== Lysoplasmalogenase TMEM86B (Tmem86b), Mus musculus ==

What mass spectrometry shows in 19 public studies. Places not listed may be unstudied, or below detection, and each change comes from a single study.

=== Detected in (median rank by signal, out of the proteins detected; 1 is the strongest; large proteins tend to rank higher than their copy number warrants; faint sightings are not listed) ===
• liver | rank 3300 of 5800 (17 studies, middle half 2500 to 3900)
• small intestine | rank 3700 of 6900 (1 study)

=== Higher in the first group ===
• liver of aged male C57BL/6J mice | polypharmacy vs untreated control | 2.5x (n=8)

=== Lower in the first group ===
• duodenum of adult MCPT5WT x ST2f/f littermate control mice | Hpb infection (day 14) vs naive, in control mice | 4.1x (n=4)
• liver of mice | Suox knockout vs wild type | 3.5x (n=5)